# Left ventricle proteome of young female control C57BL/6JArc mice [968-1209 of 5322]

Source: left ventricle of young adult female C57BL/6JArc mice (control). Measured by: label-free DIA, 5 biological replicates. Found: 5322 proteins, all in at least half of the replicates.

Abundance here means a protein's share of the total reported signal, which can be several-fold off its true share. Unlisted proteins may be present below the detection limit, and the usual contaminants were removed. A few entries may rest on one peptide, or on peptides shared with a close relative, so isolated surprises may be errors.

Capn2 (Calpain-2 catalytic subunit) [O08529]: 83 ppm
Rab5b (Ras-related protein Rab-5B) [P61021]: 83 ppm
Dhdh (Trans-1,2-dihydrobenzene-1,2-diol dehydrogenase) [Q9DBB8]: 83 ppm
Dync1li1 (Cytoplasmic dynein 1 light intermediate chain 1) [Q8R1Q8]: 82 ppm
Afg1l (AFG1-like ATPase) [Q3V384]: 82 ppm
Fermt2 (Fermitin family homolog 2) [Q8CIB5]: 82 ppm
Bzw2 (eIF5-mimic protein 1) [Q91VK1]: 82 ppm
Mgll (Monoglyceride lipase) [O35678]: 82 ppm
Actr3 (Actin-related protein 3) [Q99JY9]: 82 ppm
Iba57 (Iron-sulfur cluster assembly factor IBA57, mitochondrial) [Q8CAK1]: 82 ppm
Cyb5a (Cytochrome b5) [P56395]: 82 ppm
Ahsa1 (Activator of 90 kDa heat shock protein ATPase homolog 1) [Q8BK64]: 81 ppm
Tcp1 (T-complex protein 1 subunit alpha) [P11983]: 81 ppm
Chchd7 (Coiled-coil-helix-coiled-coil-helix domain-containing protein 7) [Q8K2Q5]: 81 ppm
Flna (Filamin-A) [Q8BTM8]: 81 ppm
Oxsm (3-oxoacyl-[acyl-carrier-protein] synthase, mitochondrial) [Q9D404]: 81 ppm
Speg (Striated muscle-specific serine/threonine-protein kinase) [Q62407]: 80 ppm
Psmb2 (Proteasome subunit beta type-2) [Q9R1P3]: 80 ppm
Ptgds (Prostaglandin-H2 D-isomerase) [O09114]: 80 ppm
Slc25a22 (Mitochondrial glutamate carrier 1) [Q9D6M3]: 80 ppm
Cct6a (T-complex protein 1 subunit zeta) [P80317]: 80 ppm
Dsg2 (Desmoglein-2) [O55111]: 80 ppm
Ap1b1 (AP-1 complex subunit beta-1) [O35643]: 80 ppm
Timm10 (Mitochondrial import inner membrane translocase subunit Tim10) [P62073]: 80 ppm
Ywhaq (14-3-3 protein theta) [P68254]: 79 ppm
Arpc2 (Actin-related protein 2/3 complex subunit 2) [Q9CVB6]: 79 ppm
Psmd13 (26S proteasome non-ATPase regulatory subunit 13) [Q9WVJ2]: 79 ppm
Uchl3 (Ubiquitin carboxyl-terminal hydrolase isozyme L3) [Q9JKB1]: 79 ppm
Cmbl (Carboxymethylenebutenolidase homolog) [Q8R1G2]: 79 ppm
Syncrip (Heterogeneous nuclear ribonucleoprotein Q) [Q7TMK9]: 79 ppm
Mthfd1 (C-1-tetrahydrofolate synthase, cytoplasmic) [Q922D8]: 79 ppm
Amacr (Alpha-methylacyl-CoA racemase) [O09174]: 79 ppm
Clic1 (Chloride intracellular channel protein 1) [Q9Z1Q5]: 79 ppm
Psmd1 (26S proteasome non-ATPase regulatory subunit 1) [Q3TXS7]: 78 ppm
Ucp3 (Putative mitochondrial transporter UCP3) [P56501]: 78 ppm
Pdk3 ([Pyruvate dehydrogenase (acetyl-transferring)] kinase isozyme 3, mitochondrial) [Q922H2]: 78 ppm
Ctnnb1 (Catenin beta-1) [Q02248]: 78 ppm
Tmem160 (Transmembrane protein 160) [Q9D938]: 78 ppm
Aldh7a1 (Alpha-aminoadipic semialdehyde dehydrogenase) [Q9DBF1]: 78 ppm
Mcpt4 (Mast cell protease 4) [P21812]: 78 ppm
Rpl15 (Large ribosomal subunit protein eL15) [Q9CZM2]: 78 ppm
Mrpl38 (Large ribosomal subunit protein mL38) [Q8K2M0]: 78 ppm
Map1lc3a (Microtubule-associated protein 1 light chain 3 alpha) [Q91VR7]: 78 ppm
Fam136a (Protein FAM136A) [Q9CR98]: 78 ppm
Tbrg4 (FAST kinase domain-containing protein 4) [Q91YM4]: 77 ppm
Rpl3l (Large ribosomal subunit protein uL3-like) [E9PWZ3]: 77 ppm
Cluh (Clustered mitochondria protein homolog) [Q5SW19]: 77 ppm
Atpaf1 (ATP synthase mitochondrial F1 complex assembly factor 1) [Q811I0]: 77 ppm
Ltf (Lactotransferrin) [P08071]: 77 ppm
Rbpms (RNA-binding protein with multiple splicing) [Q9WVB0]: 77 ppm
S100a13 (Protein S100-A13) [P97352]: 77 ppm
Skp1 (S-phase kinase-associated protein 1) [Q9WTX5]: 77 ppm
Blvrb (Flavin reductase (NADPH)) [Q923D2]: 77 ppm
Mrpl37 (Large ribosomal subunit protein mL37) [Q921S7]: 76 ppm
Timmdc1 (Complex I assembly factor TIMMDC1, mitochondrial) [Q8BUY5]: 76 ppm
Prpf8 (Pre-mRNA-processing-splicing factor 8) [Q99PV0]: 76 ppm
Pls3 (Plastin-3) [Q99K51]: 76 ppm
Gstm5 (Glutathione S-transferase Mu 5) [P48774]: 76 ppm
Tmem38a (Trimeric intracellular cation channel type A) [Q3TMP8]: 76 ppm
Psmb3 (Proteasome subunit beta type-3) [Q9R1P1]: 76 ppm
Psmd9 (26S proteasome non-ATPase regulatory subunit 9) [Q9CR00]: 76 ppm
Top1 (DNA topoisomerase 1) [Q04750]: 76 ppm
Dynlrb1 (Dynein light chain roadblock-type 1) [P62627]: 75 ppm
Alad (Delta-aminolevulinic acid dehydratase) [P10518]: 75 ppm
Osbp (Oxysterol-binding protein 1) [Q3B7Z2]: 75 ppm
Gars1 (Glycine--tRNA ligase) [Q9CZD3]: 75 ppm
Glrx5 (Glutaredoxin-related protein 5, mitochondrial) [Q80Y14]: 75 ppm
Vat1 (Synaptic vesicle membrane protein VAT-1 homolog) [Q62465]: 75 ppm
Pcbp2 (Poly(rC)-binding protein 2) [Q61990]: 75 ppm
Mmaa (Methylmalonic aciduria type A homolog, mitochondrial) [Q8C7H1]: 75 ppm
Coq5 (2-methoxy-6-polyprenyl-1,4-benzoquinol methylase, mitochondrial) [Q9CXI0]: 75 ppm
Arpc5l (Actin-related protein 2/3 complex subunit 5-like protein) [Q9D898]: 75 ppm
Acox1 (Peroxisomal acyl-coenzyme A oxidase 1) [Q9R0H0]: 75 ppm
Acy3 (N-acyl-aromatic-L-amino acid amidohydrolase (carboxylate-forming)) [Q91XE4]: 75 ppm
Txlnb (Beta-taxilin) [Q8VBT1]: 75 ppm
F2 (Prothrombin) [P19221]: 74 ppm
Rpl38 (Large ribosomal subunit protein eL38) [Q9JJI8]: 74 ppm
Gc (Vitamin D-binding protein) [P21614]: 74 ppm
Mtres1 (Mitochondrial transcription rescue factor 1) [Q9CQF4]: 74 ppm
Rab18 (Ras-related protein Rab-18) [P35293]: 74 ppm
Mgst1 (Microsomal glutathione S-transferase 1) [Q91VS7]: 74 ppm
Banf1 (Barrier-to-autointegration factor) [O54962]: 74 ppm
Dut (Deoxyuridine 5'-triphosphate nucleotidohydrolase) [Q9CQ43]: 74 ppm
Nmnat3 (Nicotinamide/nicotinic acid mononucleotide adenylyltransferase 3) [Q99JR6]: 74 ppm
Surf4 (Surfeit locus protein 4) [Q64310]: 73 ppm
Otc (Ornithine transcarbamylase, mitochondrial) [P11725]: 73 ppm
Dtna (Dystrobrevin alpha) [Q9D2N4]: 73 ppm
Pdk4 ([Pyruvate dehydrogenase (acetyl-transferring)] kinase isozyme 4, mitochondrial) [O70571]: 73 ppm
Rras (Ras-related protein R-Ras) [P10833]: 73 ppm
Hspa4l (Heat shock 70 kDa protein 4L) [P48722]: 73 ppm
Aco1 (Cytoplasmic aconitate hydratase) [P28271]: 73 ppm
Lama4 (Laminin subunit alpha-4) [P97927]: 73 ppm
Isoc1 (Isochorismatase domain-containing protein 1) [Q91V64]: 73 ppm
Coro6 (Coronin-6) [Q920M5]: 72 ppm
Clic4 (Chloride intracellular channel protein 4) [Q9QYB1]: 72 ppm
Myh11 (Myosin-11) [O08638]: 72 ppm
Nfs1 (Cysteine desulfurase) [Q9Z1J3]: 72 ppm
Tst (Thiosulfate sulfurtransferase) [P52196]: 72 ppm
Sypl1 (Synaptophysin-like protein 1) [O09117]: 72 ppm
Sfpq (Splicing factor, proline- and glutamine-rich) [Q8VIJ6]: 71 ppm
Nudt7 (Peroxisomal coenzyme A diphosphatase NUDT7) [Q99P30]: 71 ppm
Rad23b (UV excision repair protein RAD23 homolog B) [P54728]: 71 ppm
Map3k20 (Mitogen-activated protein kinase kinase kinase 20) [Q9ESL4]: 71 ppm
Psmd3 (26S proteasome non-ATPase regulatory subunit 3) [P14685]: 71 ppm
Txn2 (Thioredoxin, mitochondrial) [P97493]: 71 ppm
Psmd7 (26S proteasome non-ATPase regulatory subunit 7) [P26516]: 71 ppm
Arpc3 (Actin-related protein 2/3 complex subunit 3) [Q9JM76]: 71 ppm
Nt5dc3 (5'-nucleotidase domain-containing protein 3) [Q3UHB1]: 71 ppm
Gpd1 (Glycerol-3-phosphate dehydrogenase [NAD(+)], cytoplasmic) [P13707]: 71 ppm
Fus (RNA-binding protein FUS) [P56959]: 71 ppm
Pptc7 (Protein phosphatase PTC7 homolog) [Q6NVE9]: 71 ppm
Psmb5 (Proteasome subunit beta type-5) [O55234]: 71 ppm
Tpm4 (Tropomyosin alpha-4 chain) [Q6IRU2]: 71 ppm
Bola1 (BolA-like protein 1) [Q9D8S9]: 70 ppm
Atic (Bifunctional purine biosynthesis protein ATIC) [Q9CWJ9]: 70 ppm
Psmc1 (26S proteasome regulatory subunit 4) [P62192]: 70 ppm
Pdcd5 (Programmed cell death protein 5) [P56812]: 70 ppm
Gstm7 (Glutathione S-transferase Mu 7) [Q80W21]: 70 ppm
Mapre2 (Microtubule-associated protein RP/EB family member 2) [Q8R001]: 70 ppm
Xdh (Xanthine dehydrogenase/oxidase) [Q00519]: 70 ppm
Pcbd2 (Pterin-4-alpha-carbinolamine dehydratase 2) [Q9CZL5]: 70 ppm
Ddx39b (Spliceosome RNA helicase Ddx39b) [Q9Z1N5]: 70 ppm
Xirp1 (Xin actin-binding repeat-containing protein 1) [O70373]: 70 ppm
Usp14 (Ubiquitin carboxyl-terminal hydrolase 14) [Q9JMA1]: 70 ppm
Mecr (Enoyl-[acyl-carrier-protein] reductase, mitochondrial) [Q9DCS3]: 70 ppm
Dhodh (Dihydroorotate dehydrogenase (quinone), mitochondrial) [O35435]: 70 ppm
Pa2g4 (Proliferation-associated protein 2G4) [P50580]: 70 ppm
Ppp1r12b (Protein phosphatase 1 regulatory subunit 12B) [Q8BG95]: 70 ppm
Mrpl58 (Large ribosomal subunit protein mL62) [Q8R035]: 70 ppm
Aamdc (Mth938 domain-containing protein) [Q8R0P4]: 70 ppm
Rab21 (Ras-related protein Rab-21) [P35282]: 70 ppm
Mfn1 (Mitofusin-1) [Q811U4]: 70 ppm
Ephx1 (Epoxide hydrolase 1) [Q9D379]: 69 ppm
Prkar2a (cAMP-dependent protein kinase type II-alpha regulatory subunit) [P12367]: 69 ppm
Sco1 (Protein SCO1 homolog, mitochondrial) [Q5SUC9]: 69 ppm
Dnajc19 (Mitochondrial import inner membrane translocase subunit TIM14) [Q9CQV7]: 69 ppm
Pdk1 ([Pyruvate dehydrogenase (acetyl-transferring)] kinase isozyme 1, mitochondrial) [Q8BFP9]: 69 ppm
Itih1 (Inter-alpha-trypsin inhibitor heavy chain H1) [Q61702]: 69 ppm
Ppp2r2a (Serine/threonine-protein phosphatase 2A 55 kDa regulatory subunit B alpha isoform) [Q6P1F6]: 69 ppm
Acyp1 (Acylphosphatase-1) [P56376]: 69 ppm
Calu (Calumenin) [O35887]: 69 ppm
Map2k1 (Dual specificity mitogen-activated protein kinase kinase 1) [P31938]: 69 ppm
Arf5 (ADP-ribosylation factor 5) [P84084]: 69 ppm
Rdx (Radixin) [P26043]: 68 ppm
Parvb (Beta-parvin) [Q9ES46]: 68 ppm
Ciao3 (Cytosolic iron-sulfur assembly component 3) [Q7TMW6]: 68 ppm
Sptb (Spectrin beta chain, erythrocytic) [P15508]: 68 ppm
Nsfl1c (NSFL1 cofactor p47) [Q9CZ44]: 68 ppm
Serpina6 (Corticosteroid-binding globulin) [Q06770]: 68 ppm
Mrps5 (Small ribosomal subunit protein uS5m) [Q99N87]: 68 ppm
F13a1 (Coagulation factor XIII A chain) [Q8BH61]: 68 ppm
Mtarc2 (Mitochondrial amidoxime reducing component 2) [Q922Q1]: 68 ppm
Atp1b3 (Sodium/potassium-transporting ATPase subunit beta-3) [P97370]: 68 ppm
Eif3k (Eukaryotic translation initiation factor 3 subunit K) [Q9DBZ5]: 68 ppm
Lims1 (LIM and senescent cell antigen-like-containing domain protein 1) [Q99JW4]: 68 ppm
Ank2 (Ankyrin-2) [Q8C8R3]: 67 ppm
Ca4 (Carbonic anhydrase 4) [Q64444]: 67 ppm
Lman2 (Vesicular integral-membrane protein VIP36) [Q9DBH5]: 67 ppm
Cap2 (Adenylyl cyclase-associated protein 2) [Q9CYT6]: 66 ppm
Eif1 (Eukaryotic translation initiation factor 1) [P48024]: 66 ppm
Chmp4b (Charged multivesicular body protein 4b) [Q9D8B3]: 66 ppm
Rhot1 (Mitochondrial Rho GTPase 1) [Q8BG51]: 66 ppm
Gpc1 (Glypican-1) [Q9QZF2]: 66 ppm
Rrad (GTP-binding protein RAD) [O88667]: 66 ppm
Col4a2 (Collagen alpha-2(IV) chain) [P08122]: 66 ppm
Ttc38 (Tetratricopeptide repeat protein 38) [A3KMP2]: 66 ppm
Hp1bp3 (Heterochromatin protein 1-binding protein 3) [Q3TEA8]: 65 ppm
Ctnna3 (Catenin alpha-3) [Q65CL1]: 65 ppm
Mrpl24 (Large ribosomal subunit protein uL24m) [Q9CQ06]: 65 ppm
Acacb (Acetyl-CoA carboxylase 2) [E9Q4Z2]: 65 ppm
Kyat1 (Kynurenine--oxoglutarate transaminase 1) [Q8BTY1]: 65 ppm
Psme2 (Proteasome activator complex subunit 2) [P97372]: 64 ppm
Pdcd6ip (Programmed cell death 6-interacting protein) [Q9WU78]: 64 ppm
Plg (Plasminogen) [P20918]: 64 ppm
Dhx9 (ATP-dependent RNA helicase A) [O70133]: 64 ppm
Psmb4 (Proteasome subunit beta type-4) [P99026]: 64 ppm
Bag2 (BAG family molecular chaperone regulator 2) [Q91YN9]: 64 ppm
Dysf (Dysferlin) [Q9ESD7]: 64 ppm
Rufy1 (RUN and FYVE domain-containing protein 1) [Q8BIJ7]: 64 ppm
Synpo2 (Synaptopodin-2) [Q91YE8]: 64 ppm
Rpn1 (Dolichyl-diphosphooligosaccharide--protein glycosyltransferase subunit 1) [Q91YQ5]: 64 ppm
Iscu (Iron-sulfur cluster assembly enzyme ISCU) [Q9D7P6]: 64 ppm
Mrps30 (Large ribosomal subunit protein mL65) [Q9D0G0]: 64 ppm
Cops4 (COP9 signalosome complex subunit 4) [O88544]: 64 ppm
Map7d1 (MAP7 domain-containing protein 1) [A2AJI0]: 64 ppm
Apoe (Apolipoprotein E) [P08226]: 64 ppm
Rpl9 (Large ribosomal subunit protein uL6) [P51410]: 63 ppm
Wdsub1 (WD repeat, SAM and U-box domain-containing protein 1) [Q9D0I6]: 63 ppm
Slc12a7 (Solute carrier family 12 member 7) [Q9WVL3]: 63 ppm
Mapre1 (Microtubule-associated protein RP/EB family member 1) [Q61166]: 63 ppm
Gnas (Guanine nucleotide-binding protein G(s) subunit alpha isoforms short) [P63094]: 63 ppm
Prep (Prolyl endopeptidase) [Q9QUR6]: 63 ppm
Tars2 (Threonine--tRNA ligase, mitochondrial) [Q3UQ84]: 63 ppm
Hnrnpl (Heterogeneous nuclear ribonucleoprotein L) [Q8R081]: 63 ppm
Dnajb2 (DnaJ homolog subfamily B member 2) [Q9QYI5]: 63 ppm
Popdc2 (Popeye domain-containing protein 2) [Q9ES82]: 63 ppm
Pitrm1 (Presequence protease, mitochondrial) [Q8K411]: 63 ppm
Fdxr (NADPH:adrenodoxin oxidoreductase, mitochondrial) [Q61578]: 62 ppm
Cops8 (COP9 signalosome complex subunit 8) [Q8VBV7]: 62 ppm
Stx12 (Syntaxin-12) [Q9ER00]: 62 ppm
Vps16 (Vacuolar protein sorting-associated protein 16 homolog) [Q920Q4]: 62 ppm
Pmm2 (Phosphomannomutase 2) [Q9Z2M7]: 62 ppm
Ufd1 (Ubiquitin recognition factor in ER-associated degradation protein 1) [P70362]: 62 ppm
Ppm1a (Protein phosphatase 1A) [P49443]: 62 ppm
Ewsr1 (RNA-binding protein EWS) [Q61545]: 62 ppm
Ppp3ca (Protein phosphatase 3 catalytic subunit alpha) [P63328]: 62 ppm
Lnpep (Leucyl-cystinyl aminopeptidase) [Q8C129]: 62 ppm
Cyb5r1 (NADH-cytochrome b5 reductase 1) [Q9DB73]: 61 ppm
Mavs (Mitochondrial antiviral-signaling protein) [Q8VCF0]: 61 ppm
Adsl (Adenylosuccinate lyase) [P54822]: 61 ppm
Oplah (5-oxoprolinase) [Q8K010]: 61 ppm
Itpa (Inosine triphosphate pyrophosphatase) [Q9D892]: 61 ppm
Glrx (Glutaredoxin-1) [Q9QUH0]: 61 ppm
Oxsr1 (Serine/threonine-protein kinase OSR1) [Q6P9R2]: 61 ppm
Nherf2 (Na(+)/H(+) exchange regulatory cofactor NHE-RF2) [Q9JHL1]: 61 ppm
Get3 (ATPase GET3) [O54984]: 61 ppm
Pnpt1 (Polyribonucleotide nucleotidyltransferase 1, mitochondrial) [Q8K1R3]: 61 ppm
Mrps9 (Small ribosomal subunit protein uS9m) [Q9D7N3]: 61 ppm
Srsf2 (Serine/arginine-rich splicing factor 2) [Q62093]: 61 ppm
Lars2 (Probable leucine--tRNA ligase, mitochondrial) [Q8VDC0]: 61 ppm
Acad11 (Acyl-CoA dehydrogenase family member 11) [Q80XL6]: 61 ppm
Tom1l2 (TOM1-like protein 2) [Q5SRX1]: 61 ppm
Nedd8 (Ubiquitin-like protein NEDD8) [P29595]: 61 ppm
Cox7a2l (Cytochrome c oxidase subunit 7A2-like, mitochondrial) [Q61387]: 60 ppm
Lyrm4 (LYR motif-containing protein 4) [Q8K215]: 60 ppm
Acot1 (Acyl-coenzyme A thioesterase 1) [O55137]: 60 ppm
Lamp2 (Lysosome-associated membrane glycoprotein 2) [P17047]: 60 ppm
Atp4a (Potassium-transporting ATPase alpha chain 1) [Q64436]: 60 ppm
Akr1a1 (Aldo-keto reductase family 1 member A1) [Q9JII6]: 60 ppm
Nid2 (Nidogen-2) [O88322]: 60 ppm
Cav2 (Caveolin-2) [Q9WVC3]: 60 ppm
Slc25a46 (Mitochondrial outer membrane protein SLC25A46) [Q9CQS4]: 60 ppm
S100a10 (Protein S100-A10) [P08207]: 60 ppm
Sec31b (Protein transport protein Sec31B) [Q3TZ89]: 60 ppm
QNG1 (Queuosine 5'-phosphate N-glycosylase/hydrolase) [G3X8U3]: 60 ppm
Cars2 (Probable cysteine--tRNA ligase, mitochondrial) [Q8BYM8]: 60 ppm
Hagh (Hydroxyacylglutathione hydrolase, mitochondrial) [Q99KB8]: 60 ppm
Galm (Galactose mutarotase) [Q8K157]: 60 ppm
Mien1 (Migration and invasion enhancer 1) [Q9CQ86]: 60 ppm
Vps29 (Vacuolar protein sorting-associated protein 29) [Q9QZ88]: 59 ppm
Plin2 (Perilipin-2) [P43883]: 59 ppm
Cand1 (Cullin-associated NEDD8-dissociated protein 1) [Q6ZQ38]: 59 ppm